Caenorhabditis elegans rrf-1 – RNA-dependent RNA polymerase Family

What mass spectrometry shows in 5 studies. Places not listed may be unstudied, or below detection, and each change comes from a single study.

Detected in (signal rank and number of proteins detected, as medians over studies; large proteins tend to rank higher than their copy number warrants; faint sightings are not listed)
young adult | #3100 of 5400 (1 study)
whole animal | #4000 of 6000 (1 study)

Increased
day 6 vs day 0, wild type [insoluble protein aggregates from Caenorhabditis elegans]: 2× (n=3)

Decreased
UV-B (60 mJ/cm2, 6 h) vs mock treatment [whole L1 larvae of Caenorhabditis elegans (wild type N2)]: 1.6× (n=5)

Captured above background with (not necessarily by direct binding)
TurboID::PRG-1 pull-down vs TurboID::PIE-1 3'UTR control [TurboID proximity-labelling pull-downs from adult Caenorhabditis elegans]: 2.2× (n=3)